# CPNE1, Copine 1, Canis lupus

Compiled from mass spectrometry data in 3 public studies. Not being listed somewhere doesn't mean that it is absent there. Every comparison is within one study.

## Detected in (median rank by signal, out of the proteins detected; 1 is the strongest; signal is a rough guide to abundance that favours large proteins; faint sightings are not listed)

* SI-6 cells (Canis lupus familiaris with Influenza A virus)	no. 910 of 1300 (1 study)
* endothelial colony-forming cells	no. 3100 of 7200 (1 study)

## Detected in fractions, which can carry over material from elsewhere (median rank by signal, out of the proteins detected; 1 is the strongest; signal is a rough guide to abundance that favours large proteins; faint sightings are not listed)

* dog uterine stromal cells, extracellular vesicles	no. 49 of 2200 (1 study)